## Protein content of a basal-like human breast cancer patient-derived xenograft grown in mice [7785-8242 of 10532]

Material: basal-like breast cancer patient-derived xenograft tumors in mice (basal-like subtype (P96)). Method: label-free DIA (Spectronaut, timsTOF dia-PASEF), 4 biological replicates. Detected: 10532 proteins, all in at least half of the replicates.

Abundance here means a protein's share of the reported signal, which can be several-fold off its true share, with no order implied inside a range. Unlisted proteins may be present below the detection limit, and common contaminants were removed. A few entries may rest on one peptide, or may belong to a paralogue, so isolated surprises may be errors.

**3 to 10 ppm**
gene name	description	matched species
ABCC6	ATP-binding cassette sub-family C member 6	Homo sapiens
Abcf3	ATP-binding cassette sub-family F member 3	Mus musculus
Abhd10	Palmitoyl-protein thioesterase ABHD10, mitochondrial	Mus musculus
ABHD4	(Lyso)-N-acylphosphatidylethanolamine lipase	Homo sapiens
ABTB2	Ankyrin repeat and BTB/POZ domain-containing protein 2	Homo sapiens
ACE2	Angiotensin-converting enzyme 2	Homo sapiens
Acin1	Apoptotic chromatin condensation inducer in the nucleus	Mus musculus
Acp1	Low molecular weight phosphotyrosine protein phosphatase	Mus musculus
ACTMAP	Actin maturation protease	Homo sapiens
ADAMTS4	A disintegrin and metalloproteinase with thrombospondin motifs 4	Homo sapiens
Adpgk	ADP-dependent glucokinase	Mus musculus
Adss2	Adenylosuccinate synthetase isozyme 2	Mus musculus
AFAP1	Actin filament-associated protein 1	Homo sapiens
AGAP1	Arf-GAP with GTPase, ANK repeat and PH domain-containing protein 1	Homo sapiens
Agpat2	1-acyl-sn-glycerol-3-phosphate acyltransferase beta	Mus musculus
AGPAT4	1-acyl-sn-glycerol-3-phosphate acyltransferase delta	Homo sapiens
AJUBA	LIM domain-containing protein ajuba	Homo sapiens
Ak5	Adenylate kinase isoenzyme 5	Mus musculus
Akap8	A-kinase anchor protein 8	Mus musculus
Aldh16a1	Aldehyde dehydrogenase family 16 member A1	Mus musculus
Aldh1a3	Retinaldehyde dehydrogenase 3	Mus musculus
AMER1	APC membrane recruitment protein 1	Homo sapiens
Ampd3	AMP deaminase 3	Mus musculus
AMZ2	Archaemetzincin-2	Homo sapiens
ANAPC2	Anaphase-promoting complex subunit 2	Homo sapiens
Angptl4	Angiopoietin-related protein 4	Mus musculus
APLF	Aprataxin and PNK-like factor	Homo sapiens
APOBEC3B	DNA dC->dU-editing enzyme APOBEC-3B	Homo sapiens
Arhgap22	Rho GTPase-activating protein 22	Mus musculus
Arhgap25	Rho GTPase-activating protein 25	Mus musculus
ARHGAP39	Rho GTPase-activating protein 39	Homo sapiens
ARHGAP44	Rho GTPase-activating protein 44	Homo sapiens
Arhgap45	Rho GTPase-activating protein 45	Mus musculus
ARHGEF10	Rho guanine nucleotide exchange factor 10	Homo sapiens
Arrb2	Beta-arrestin-2	Mus musculus
Arsb	Arylsulfatase B	Mus musculus
ATF6B	Cyclic AMP-dependent transcription factor ATF-6 beta	Homo sapiens
ATF7	Cyclic AMP-dependent transcription factor ATF-7	Homo sapiens
Atg4a	Cysteine protease ATG4A	Mus musculus
ATP13A3	Polyamine-transporting ATPase 13A3	Homo sapiens
Atp5if1	ATPase inhibitor, mitochondrial	Mus musculus
AXIN1	Axin-1	Homo sapiens
B3glct	Beta-1,3-glucosyltransferase	Mus musculus
Bcam	Basal cell adhesion molecule	Mus musculus
Bckdha	2-oxoisovalerate dehydrogenase subunit alpha, mitochondrial	Mus musculus
BHLHE40	Class E basic helix-loop-helix protein 40	Homo sapiens
BORCS7	BLOC-1-related complex subunit 7	Homo sapiens
Bphl	Serine hydrolase BPHL	Mus musculus
Btd	Biotinidase	Mus musculus
Btk	Tyrosine-protein kinase BTK	Mus musculus
C1GALT1C1	C1GALT1-specific chaperone 1	Homo sapiens
C2CD2	C2 domain-containing protein 2	Homo sapiens
CABLES1	CDK5 and ABL1 enzyme substrate 1	Homo sapiens
CAMLG	Guided entry of tail-anchored proteins factor CAMLG	Homo sapiens
Camp	Cathelicidin antimicrobial peptide	Mus musculus
CASKIN2	Caskin-2	Homo sapiens
Ccdc124	Coiled-coil domain-containing protein 124	Mus musculus
Ccdc134	Coiled-coil domain-containing protein 134	Mus musculus
CCDC90B	Coiled-coil domain-containing protein 90B, mitochondrial	Homo sapiens
CCNO	Cyclin-O	Homo sapiens
Cct4	T-complex protein 1 subunit delta	Mus musculus
Cd180	CD180 antigen	Mus musculus
Cdc16	Cell division cycle protein 16 homolog	Mus musculus
CDC26	Anaphase-promoting complex subunit CDC26	Homo sapiens
CDCA2	Cell division cycle-associated protein 2	Homo sapiens
CDKN1C	Cyclin-dependent kinase inhibitor 1C	Homo sapiens
Cds2	Phosphatidate cytidylyltransferase 2	Mus musculus
Celsr2	Cadherin EGF LAG seven-pass G-type receptor 2	Mus musculus
CENPI	Centromere protein I	Homo sapiens
CENPV	Centromere protein V	Homo sapiens
CEP97	Centrosomal protein of 97 kDa	Homo sapiens
CETN3	Centrin-3	Homo sapiens
CHD3	Chromodomain-helicase-DNA-binding protein 3	Homo sapiens
CHN1	N-chimaerin	Homo sapiens
CHPF2	Chondroitin sulfate glucuronyltransferase	Homo sapiens
CHST14	Carbohydrate sulfotransferase 14	Homo sapiens
CILP	Cartilage intermediate layer protein 1	Homo sapiens
Clasrp	CLK4-associating serine/arginine rich protein	Mus musculus
CMTM6	CKLF-like MARVEL transmembrane domain-containing protein 6	Homo sapiens
CNIH4	Protein cornichon homolog 4	Homo sapiens
Cog1	Conserved oligomeric Golgi complex subunit 1	Mus musculus
COL18A1	Collagen alpha-1(XVIII) chain	Homo sapiens
Col8a1	Collagen alpha-1(VIII) chain	Mus musculus
Commd6	COMM domain-containing protein 6	Mus musculus
Commd7	COMM domain-containing protein 7	Mus musculus
COQ10B	Coenzyme Q-binding protein COQ10 homolog B, mitochondrial	Homo sapiens
COX16	Cytochrome c oxidase assembly protein COX16 homolog, mitochondrial	Homo sapiens
CREM	cAMP-responsive element modulator	Homo sapiens
Crot	Peroxisomal carnitine O-octanoyltransferase	Mus musculus
Ctla2a	Protein CTLA-2-alpha	Mus musculus
Cul5	Cullin-5	Mus musculus
Cwf19l1	CWF19-like protein 1	Mus musculus
CXCL16	C-X-C motif chemokine 16	Homo sapiens
CYB5R4	Cytochrome b5 reductase 4	Homo sapiens
CYP1B1	Cytochrome P450 1B1	Homo sapiens
Cyth4	Cytohesin-4	Mus musculus
DBNDD1	Dysbindin domain-containing protein 1	Homo sapiens
DCAF10	DDB1- and CUL4-associated factor 10	Homo sapiens
DCAF4	DDB1- and CUL4-associated factor 4	Homo sapiens
Dcakd	Dephospho-CoA kinase domain-containing protein	Mus musculus
DCP2	m7GpppN-mRNA hydrolase	Homo sapiens
Dctn3	Dynactin subunit 3	Mus musculus
Ddi2	Protein DDI1 homolog 2	Mus musculus
Ddrgk1	DDRGK domain-containing protein 1	Mus musculus
DDX11	ATP-dependent DNA helicase DDX11	Homo sapiens
DDX60L	Probable ATP-dependent RNA helicase DDX60-like	Homo sapiens
Dennd10	DENN domain-containing protein 10	Mus musculus
Dhdh	Trans-1,2-dihydrobenzene-1,2-diol dehydrogenase	Mus musculus
DHRS3	Short-chain dehydrogenase/reductase 3	Homo sapiens
Dhrs7	Dehydrogenase/reductase SDR family member 7	Mus musculus
DLK1	Protein delta homolog 1	Homo sapiens
DOCK11	Dedicator of cytokinesis protein 11	Homo sapiens
Dok1	Docking protein 1	Mus musculus
Dpep1	Dipeptidase 1	Mus musculus
DPH7	Diphthine methyltransferase	Homo sapiens
Dpm1	Dolichol-phosphate mannosyltransferase subunit 1	Mus musculus
DUSP11	RNA/RNP complex-1-interacting phosphatase	Homo sapiens
Dynlt1	Dynein light chain Tctex-type 1	Mus musculus
ECHDC1	Ethylmalonyl-CoA decarboxylase	Homo sapiens
EHD3	EH domain-containing protein 3	Homo sapiens
Eif3j1/Eif3j2	Eukaryotic translation initiation factor 3 subunit J-A	Mus musculus
Eif3l	Eukaryotic translation initiation factor 3 subunit L	Mus musculus
EIF4E3	Eukaryotic translation initiation factor 4E type 3	Homo sapiens
EIF4EBP2	Eukaryotic translation initiation factor 4E-binding protein 2	Homo sapiens
Eif4g3	Eukaryotic translation initiation factor 4 gamma 3	Mus musculus
EMILIN1	EMILIN-1	Homo sapiens
ENGASE	Cytosolic endo-beta-N-acetylglucosaminidase	Homo sapiens
EPB41L3	Band 4.1-like protein 3	Homo sapiens
Epb41l3	Band 4.1-like protein 3	Mus musculus
EPN2	Epsin-2	Homo sapiens
Eps8	Epidermal growth factor receptor kinase substrate 8	Mus musculus
ERCC5	DNA excision repair protein ERCC-5	Homo sapiens
ESRRA	Steroid hormone receptor ERR1	Homo sapiens
EXO1	Exonuclease 1	Homo sapiens
Exoc2	Exocyst complex component 2	Mus musculus
Exoc4	Exocyst complex component 4	Mus musculus
EXPH5	Exophilin-5	Homo sapiens
F13b	Coagulation factor XIII B chain	Mus musculus
F8a1	40-kDa huntingtin-associated protein	Mus musculus
FAM13A	Protein FAM13A	Homo sapiens
FAM234A	Protein FAM234A	Homo sapiens
FAM76B	Protein FAM76B	Homo sapiens
FBH1	F-box DNA helicase 1	Homo sapiens
FBRSL1	Fibrosin-1-like protein	Homo sapiens
FBXO38	F-box only protein 38	Homo sapiens
FBXO46	F-box only protein 46	Homo sapiens
Fcgr3	Low affinity immunoglobulin gamma Fc region receptor III	Mus musculus
Fhod1	FH1/FH2 domain-containing protein 1	Mus musculus
Flot1	Flotillin-1	Mus musculus
FOXA1	Hepatocyte nuclear factor 3-alpha	Homo sapiens
FRMD4A	FERM domain-containing protein 4A	Homo sapiens
FRMPD2	FERM and PDZ domain-containing protein 2	Homo sapiens
GABPB1	GA-binding protein subunit beta-1	Homo sapiens
GAS2L1	GAS2-like protein 1	Homo sapiens
Gbe1	1,4-alpha-glucan-branching enzyme	Mus musculus
Gclc	Glutamate--cysteine ligase catalytic subunit	Mus musculus
GDE1	Glycerophosphodiester phosphodiesterase 1	Homo sapiens
Gfpt1	Glutamine--fructose-6-phosphate aminotransferase [isomerizing] 1	Mus musculus
Gga2	ADP-ribosylation factor-binding protein GGA2	Mus musculus
Git2	ARF GTPase-activating protein GIT2	Mus musculus
GKAP1	G kinase-anchoring protein 1	Homo sapiens
GLCE	D-glucuronyl C5-epimerase	Homo sapiens
GLRX2	Glutaredoxin-2, mitochondrial	Homo sapiens
Gnaq	Guanine nucleotide-binding protein G(q) subunit alpha	Mus musculus
GOLGA1	Golgin subfamily A member 1	Homo sapiens
Golga3	Golgin subfamily A member 3	Mus musculus
Gorab	RAB6-interacting golgin	Mus musculus
GPATCH1	G patch domain-containing protein 1	Homo sapiens
GPRC5C	G-protein coupled receptor family C group 5 member C	Homo sapiens
Gsr	Glutathione reductase, mitochondrial	Mus musculus
GTF2IRD1	General transcription factor II-I repeat domain-containing protein 1	Homo sapiens
HAUS1	HAUS augmin-like complex subunit 1	Homo sapiens
HELLS	Lymphoid-specific helicase	Homo sapiens
Hint2	Adenosine 5'-monophosphoramidase HINT2	Mus musculus
Hk3	Hexokinase-3	Mus musculus
HLA-E	HLA class I histocompatibility antigen, alpha chain E	Homo sapiens
Hm13	Signal peptide peptidase	Mus musculus
HOMER2	Homer protein homolog 2	Homo sapiens
HOXC10	Homeobox protein Hox-C10	Homo sapiens
HPS3	BLOC-2 complex member HPS3	Homo sapiens
Htatip2	Protein HTATIP2	Mus musculus
Htra3	Serine protease HTRA3	Mus musculus
Htt	Huntingtin	Mus musculus
Iars2	Isoleucine--tRNA ligase, mitochondrial	Mus musculus
ICE2	Little elongation complex subunit 2	Homo sapiens
Ifi211	Interferon-activable protein 211	Mus musculus
Ifit2	Interferon-induced protein with tetratricopeptide repeats 2	Mus musculus
IFRD1	Interferon-related developmental regulator 1	Homo sapiens
IFT57	Intraflagellar transport protein 57 homolog	Homo sapiens
Igsf8	Immunoglobulin superfamily member 8	Mus musculus
Il16	Pro-interleukin-16	Mus musculus
Il1rn	Interleukin-1 receptor antagonist protein	Mus musculus
Inf2	Inverted formin-2	Mus musculus
Ipo5	Importin-5	Mus musculus
ISLR	Immunoglobulin superfamily containing leucine-rich repeat protein	Homo sapiens
Isoc2a	Isochorismatase domain-containing protein 2A	Mus musculus
Itga11	Integrin alpha-11	Mus musculus
ITGA3	Integrin alpha-3	Homo sapiens
Itgb4	Integrin beta-4	Mus musculus
KAT6A	Histone acetyltransferase KAT6A	Homo sapiens
KAT6B	Histone acetyltransferase KAT6B	Homo sapiens
KDM4A	Lysine-specific demethylase 4A	Homo sapiens
KIAA0586	Protein TALPID3	Homo sapiens
KIF18A	Kinesin-like protein KIF18A	Homo sapiens
Klc4	Kinesin light chain 4	Mus musculus
KLHL12	Kelch-like protein 12	Homo sapiens
KLHL36	Kelch-like protein 36	Homo sapiens
KMT2B	Histone-lysine N-methyltransferase 2B	Homo sapiens
Ktn1	Kinectin	Mus musculus
KXD1	KxDL motif-containing protein 1	Homo sapiens
L1CAM	Neural cell adhesion molecule L1	Homo sapiens
L3MBTL2	Lethal(3)malignant brain tumor-like protein 2	Homo sapiens
LARP1B	La-related protein 1B	Homo sapiens
Lcp2	Lymphocyte cytosolic protein 2	Mus musculus
Ldlrap1	Low density lipoprotein receptor adapter protein 1	Mus musculus
LMBRD1	Lysosomal cobalamin transport escort protein LMBD1	Homo sapiens
LMF1	Lipase maturation factor 1	Homo sapiens
LMO7	LIM domain only protein 7	Homo sapiens
Loxl2	Lysyl oxidase homolog 2	Mus musculus
LPCAT4	Lysophospholipid acyltransferase LPCAT4	Homo sapiens
Lrrc40	Leucine-rich repeat-containing protein 40	Mus musculus
LTO1	Protein LTO1 homolog	Homo sapiens
Ly86	Lymphocyte antigen 86	Mus musculus
MAF1	Repressor of RNA polymerase III transcription MAF1 homolog	Homo sapiens
MAML3	Mastermind-like protein 3	Homo sapiens
MAN2A1	Alpha-mannosidase 2	Homo sapiens
Maoa	Amine oxidase [flavin-containing] A	Mus musculus
Mapk1	Mitogen-activated protein kinase 1	Mus musculus
Mavs	Mitochondrial antiviral-signaling protein	Mus musculus
MBIP	MAP3K12-binding inhibitory protein 1	Homo sapiens
MCAM	Cell surface glycoprotein MUC18	Homo sapiens
MCRIP2	MAPK regulated corepressor interacting protein 2	Homo sapiens
MCRS1	Microspherule protein 1	Homo sapiens
MCUR1	Mitochondrial calcium uniporter regulator 1	Homo sapiens
MED31	Mediator of RNA polymerase II transcription subunit 31	Homo sapiens
MED6	Mediator of RNA polymerase II transcription subunit 6	Homo sapiens
METTL21A	Protein N-lysine methyltransferase METTL21A	Homo sapiens
Mfap4	Microfibril-associated glycoprotein 4	Mus musculus
MIGA1	Mitoguardin 1	Homo sapiens
Mlkl	Mixed lineage kinase domain-like protein	Mus musculus
MLLT6	Protein AF-17	Homo sapiens
Mms19	MMS19 nucleotide excision repair protein homolog	Mus musculus
MOCS1	Molybdenum cofactor biosynthesis protein 1	Homo sapiens
MPP1	55 kDa erythrocyte membrane protein	Homo sapiens
MRPL35	Large ribosomal subunit protein bL35m	Homo sapiens
MRPL42	Large ribosomal subunit protein mL42	Homo sapiens
Mrpl49	Large ribosomal subunit protein mL49	Mus musculus
MST1R	Macrophage-stimulating protein receptor	Homo sapiens
Mthfd2l	Bifunctional methylenetetrahydrofolate dehydrogenase/cyclohydrolase 2, mitochondrial	Mus musculus
MTHFR	Methylenetetrahydrofolate reductase (NADPH)	Homo sapiens
MTNAP1	Mitochondrial nucleoid-associated protein 1	Homo sapiens
Myef2	Myelin expression factor 2	Mus musculus
Myh14	Myosin-14	Mus musculus
Naalad2	N-acetylated-alpha-linked acidic dipeptidase 2	Mus musculus
NAALADL2	Inactive N-acetylated-alpha-linked acidic dipeptidase-like protein 2	Homo sapiens
Naprt	Nicotinate phosphoribosyltransferase	Mus musculus
NBEAL1	Neurobeachin-like protein 1	Homo sapiens
NCOA7	Nuclear receptor coactivator 7	Homo sapiens
NECAP1	Adaptin ear-binding coat-associated protein 1	Homo sapiens
NECTIN2	Nectin-2	Homo sapiens
Nefm	Neurofilament medium polypeptide	Mus musculus
NEPRO	Nucleolus and neural progenitor protein	Homo sapiens
NFKBIE	NF-kappa-B inhibitor epsilon	Homo sapiens
Nfs1	Cysteine desulfurase	Mus musculus
Nherf2	Na(+)/H(+) exchange regulatory cofactor NHE-RF2	Mus musculus
Nhlrc3	NHL repeat-containing protein 3	Mus musculus
Nisch	Nischarin	Mus musculus
NLRP5	NACHT, LRR and PYD domains-containing protein 5	Homo sapiens
NOP53	Ribosome biogenesis protein NOP53	Homo sapiens
NOPCHAP1	NOP protein chaperone 1	Homo sapiens
Npc1	NPC intracellular cholesterol transporter 1	Mus musculus
NSD2	Histone-lysine N-methyltransferase NSD2	Homo sapiens
Nt5c3b	7-methylguanosine phosphate-specific 5'-nucleotidase	Mus musculus
Nubp2	Cytosolic Fe-S cluster assembly factor NUBP2	Mus musculus
NUDT14	Uridine diphosphate glucose pyrophosphatase NUDT14	Homo sapiens
Nup133	Nuclear pore complex protein Nup133	Mus musculus
Nup58	Nucleoporin p58/p45	Mus musculus
OAS3	2'-5'-oligoadenylate synthase 3	Homo sapiens
Olfml2b	Olfactomedin-like protein 2B	Mus musculus
ORM1	Alpha-1-acid glycoprotein 1	Homo sapiens
OSGEPL1	tRNA N6-adenosine threonylcarbamoyltransferase, mitochondrial	Homo sapiens
P3H3	Prolyl 3-hydroxylase 3	Homo sapiens
PARP12	Protein mono-ADP-ribosyltransferase PARP12	Homo sapiens
Pcca	Propionyl-CoA carboxylase alpha chain, mitochondrial	Mus musculus
PCCB	Propionyl-CoA carboxylase beta chain, mitochondrial	Homo sapiens
PCGF6	Polycomb group RING finger protein 6	Homo sapiens
Pdzd8	PDZ domain-containing protein 8	Mus musculus
PDZD8	PDZ domain-containing protein 8	Homo sapiens
Peak1	Inactive tyrosine-protein kinase PEAK1	Mus musculus
PEDS1	Plasmanylethanolamine desaturase 1	Homo sapiens
PEX26	Peroxisome assembly protein 26	Homo sapiens
Pfdn2	Prefoldin subunit 2	Mus musculus
Pgm3	Phosphoacetylglucosamine mutase	Mus musculus
PIGG	GPI ethanolamine phosphate transferase 2, catalytic subunit	Homo sapiens
Pik3r1	Phosphatidylinositol 3-kinase regulatory subunit alpha	Mus musculus
Pitrm1	Presequence protease, mitochondrial	Mus musculus
PJA2	E3 ubiquitin-protein ligase Praja-2	Homo sapiens
Pkn2	Serine/threonine-protein kinase N2	Mus musculus
Pla2g15	Lysosomal phospholipase A and acyltransferase	Mus musculus
Pnn	Pinin	Mus musculus
POLI	DNA polymerase iota	Homo sapiens
POLRMT	DNA-directed RNA polymerase, mitochondrial	Homo sapiens
Ppef2	Serine/threonine-protein phosphatase with EF-hands 2	Mus musculus
Ppm1b	Protein phosphatase 1B	Mus musculus
PPP1R37	Protein phosphatase 1 regulatory subunit 37	Homo sapiens
PPP3CC	Serine/threonine-protein phosphatase 2B catalytic subunit gamma isoform	Homo sapiens
Proc	Vitamin K-dependent protein C	Mus musculus
Prpf19	Pre-mRNA-processing factor 19	Mus musculus
Prune1	Exopolyphosphatase PRUNE1	Mus musculus
Psmb10	Proteasome subunit beta type-10	Mus musculus
Psmc4	26S proteasome regulatory subunit 6B	Mus musculus
PTOV1	Prostate tumor-overexpressed gene 1 protein	Homo sapiens
Puf60	Poly(U)-binding-splicing factor PUF60	Mus musculus
Q3TEI4	Uncharacterized protein C15orf39 homolog	Mus musculus
Q6PIU9	Uncharacterized protein FLJ45252 homolog	Mus musculus
Qdpr	Dihydropteridine reductase	Mus musculus
RAB17	Ras-related protein Rab-17	Homo sapiens
RAB3IP	Rab-3A-interacting protein	Homo sapiens
Rasa3	Ras GTPase-activating protein 3	Mus musculus
Raver1	Ribonucleoprotein PTB-binding 1	Mus musculus
RB1	Retinoblastoma-associated protein	Homo sapiens
RB1CC1	RB1-inducible coiled-coil protein 1	Homo sapiens
Rbbp9	Serine hydrolase RBBP9	Mus musculus
RECQL5	ATP-dependent DNA helicase Q5	Homo sapiens
Relch	RAB11-binding protein RELCH	Mus musculus
RETREG2	Reticulophagy regulator 2	Homo sapiens
RGPD3	RanBP2-like and GRIP domain-containing protein 3	Homo sapiens
RIN1	Ras and Rab interactor 1	Homo sapiens
Riok3	Serine/threonine-protein kinase RIO3	Mus musculus
Ripk3	Receptor-interacting serine/threonine-protein kinase 3	Mus musculus
RLIM	E3 ubiquitin-protein ligase RLIM	Homo sapiens
Rmdn1	Regulator of microtubule dynamics protein 1	Mus musculus
RMI2	RecQ-mediated genome instability protein 2	Homo sapiens
RNASEH1	Ribonuclease H1	Homo sapiens
RNASEH2B	Ribonuclease H2 subunit B	Homo sapiens
Rnmt	mRNA cap guanine-N(7) methyltransferase	Mus musculus
Rpe	Ribulose-phosphate 3-epimerase	Mus musculus
Rpia	Ribose-5-phosphate isomerase	Mus musculus
Rps2	Small ribosomal subunit protein uS5	Mus musculus
Rrm1	Ribonucleoside-diphosphate reductase large subunit	Mus musculus
Rufy1	RUN and FYVE domain-containing protein 1	Mus musculus
Sash3	SAM and SH3 domain-containing protein 3	Mus musculus
SCIN	Scinderin	Homo sapiens
SCRN1	Secernin-1	Homo sapiens
Scrn3	Secernin-3	Mus musculus
Sdr39u1	Epimerase family protein SDR39U1	Mus musculus
Sec23a	Protein transport protein Sec23A	Mus musculus
SEC62	Translocation protein SEC62	Homo sapiens
SECTM1	Secreted and transmembrane protein 1	Homo sapiens
SEMA3F	Semaphorin-3F	Homo sapiens
Septin10	Septin-10	Mus musculus
Serpina1e	Alpha-1-antitrypsin 1-5	Mus musculus
Serpina3g	Serine protease inhibitor A3G	Mus musculus
SERPINB7	Serpin B7	Homo sapiens
Sf3a1	Splicing factor 3A subunit 1	Mus musculus
Sh3bp1	SH3 domain-binding protein 1	Mus musculus
SH3BP2	SH3 domain-binding protein 2	Homo sapiens
SLC16A1	Monocarboxylate transporter 1	Homo sapiens
SLC1A4	Neutral amino acid transporter A	Homo sapiens
SLC23A2	Solute carrier family 23 member 2	Homo sapiens
Slc25a10	Mitochondrial dicarboxylate carrier	Mus musculus
Slc25a12	Electrogenic aspartate/glutamate antiporter SLC25A12, mitochondrial	Mus musculus
SLC27A1	Long-chain fatty acid transport protein 1	Homo sapiens
SLC29A2	Equilibrative nucleoside transporter 2	Homo sapiens
SLC35C2	Solute carrier family 35 member C2	Homo sapiens
SLC35F6	Solute carrier family 35 member F6	Homo sapiens
SLC38A10	Solute carrier family 38 member 10	Homo sapiens
SLC44A1	Choline transporter-like protein 1	Homo sapiens
SLX4IP	Protein SLX4IP	Homo sapiens
SMARCA1	SWI/SNF-related matrix-associated actin-dependent regulator of chromatin subfamily A member 1	Homo sapiens
Smcr8	Guanine nucleotide exchange protein SMCR8	Mus musculus
Smpdl3a	Cyclic GMP-AMP phosphodiesterase SMPDL3A	Mus musculus
SNCG	Gamma-synuclein	Homo sapiens
SNX16	Sorting nexin-16	Homo sapiens
SOX4	Transcription factor SOX-4	Homo sapiens
Spag9	C-Jun-amino-terminal kinase-interacting protein 4	Mus musculus
SPDEF	SAM pointed domain-containing Ets transcription factor	Homo sapiens
Stam	Signal transducing adapter molecule 1	Mus musculus
Stam2	Signal transducing adapter molecule 2	Mus musculus
STC2	Stanniocalcin-2	Homo sapiens
STIM2	Stromal interaction molecule 2	Homo sapiens
Sting1	Stimulator of interferon genes protein	Mus musculus
Stk3	Serine/threonine-protein kinase 3	Mus musculus
STN1	CST complex subunit STN1	Homo sapiens
SUCO	SUN domain-containing ossification factor	Homo sapiens
SULF1	Extracellular sulfatase Sulf-1	Homo sapiens
Svil	Supervillin	Mus musculus
SYNE4	Nesprin-4	Homo sapiens
Szt2	KICSTOR complex protein SZT2	Mus musculus
Taok3	Serine/threonine-protein kinase TAO3	Mus musculus
TAPBPL	Tapasin-related protein	Homo sapiens
TBC1D12	TBC1 domain family member 12	Homo sapiens
Tbc1d2b	TBC1 domain family member 2B	Mus musculus
TCF7L2	Transcription factor 7-like 2	Homo sapiens
TECPR2	Tectonin beta-propeller repeat-containing protein 2	Homo sapiens
TEFM	Transcription elongation factor, mitochondrial	Homo sapiens
TEP1	Telomerase protein component 1	Homo sapiens
TET2	Methylcytosine dioxygenase TET2	Homo sapiens
TET3	Methylcytosine dioxygenase TET3	Homo sapiens
Tgfb1i1	Transforming growth factor beta-1-induced transcript 1 protein	Mus musculus
TGFBR1	TGF-beta receptor type-1	Homo sapiens
Timm50	Mitochondrial import inner membrane translocase subunit TIM50	Mus musculus
Tln2	Talin-2	Mus musculus
TMCC1	Transmembrane and coiled-coil domains protein 1	Homo sapiens
TMEM102	Transmembrane protein 102	Homo sapiens
TMEM123	Porimin	Homo sapiens
TMEM132A	Transmembrane protein 132A	Homo sapiens
TMEM186	Transmembrane protein 186	Homo sapiens
Tmem263	Transmembrane protein 263	Mus musculus
Tmx1	Thioredoxin-related transmembrane protein 1	Mus musculus
Tnfaip8	Tumor necrosis factor alpha-induced protein 8	Mus musculus
Tns3	Tensin-3	Mus musculus
Tomm20	Mitochondrial import receptor subunit TOM20 homolog	Mus musculus
Tp53rkb	EKC/KEOPS complex subunit Tp53rkb	Mus musculus
Tradd	Tumor necrosis factor receptor type 1-associated DEATH domain protein	Mus musculus
TRAF3IP1	TRAF3-interacting protein 1	Homo sapiens
Traf5	TNF receptor-associated factor 5	Mus musculus
Trim30a	Tripartite motif-containing protein 30A	Mus musculus
Trip12	E3 ubiquitin-protein ligase TRIP12	Mus musculus
Tsnax	Translin-associated protein X	Mus musculus
TSPAN9	Tetraspanin-9	Homo sapiens
TTC12	Tetratricopeptide repeat protein 12	Homo sapiens
TUBG2	Tubulin gamma-2 chain	Homo sapiens
TYMS	Thymidylate synthase	Homo sapiens
UBE3B	Ubiquitin-protein ligase E3B	Homo sapiens
UBE3D	E3 ubiquitin-protein ligase E3D	Homo sapiens
Ubxn6	UBX domain-containing protein 6	Mus musculus
Uchl5	Ubiquitin carboxyl-terminal hydrolase isozyme L5	Mus musculus
Ufsp2	Ufm1-specific protease 2	Mus musculus
Ugt1a7	UDP-glucuronosyltransferase 1A7	Mus musculus
UNC13D	Protein unc-13 homolog D	Homo sapiens
Unk	RING finger protein unkempt homolog	Mus musculus
UQCC4	Ubiquinol-cytochrome c reductase complex assembly factor 4	Homo sapiens
USP45	Ubiquitin carboxyl-terminal hydrolase 45	Homo sapiens
UTP23	rRNA-processing protein UTP23 homolog	Homo sapiens
VGLL1	Transcription cofactor vestigial-like protein 1	Homo sapiens
VMAC	Vimentin-type intermediate filament-associated coiled-coil protein	Homo sapiens
Was	Actin nucleation-promoting factor WAS	Mus musculus
Washc1	WASH complex subunit 1	Mus musculus
WDCP	WD repeat and coiled-coil-containing protein	Homo sapiens
WDR53	WD repeat-containing protein 53	Homo sapiens
WWP1	NEDD4-like E3 ubiquitin-protein ligase WWP1	Homo sapiens
Ykt6	Synaptobrevin homolog YKT6	Mus musculus
Zbp1	Z-DNA-binding protein 1	Mus musculus
ZBTB2	Zinc finger and BTB domain-containing protein 2	Homo sapiens
ZBTB40	Zinc finger and BTB domain-containing protein 40	Homo sapiens
ZC3H8	Zinc finger CCCH domain-containing protein 8	Homo sapiens
ZDHHC20	Palmitoyltransferase ZDHHC20	Homo sapiens
ZDHHC6	Palmitoyltransferase ZDHHC6	Homo sapiens
Zeb2	Zinc finger E-box-binding homeobox 2	Mus musculus
ZNF121	Zinc finger protein 121	Homo sapiens
ZNF239	Zinc finger protein 239	Homo sapiens
ZNF428	Zinc finger protein 428	Homo sapiens
ZNF552	Zinc finger protein 552	Homo sapiens
ZNF574	Zinc finger protein 574	Homo sapiens
ZNF623	Zinc finger protein 623	Homo sapiens
ZNF644	Zinc finger protein 644	Homo sapiens
Zpr1	Zinc finger protein ZPR1	Mus musculus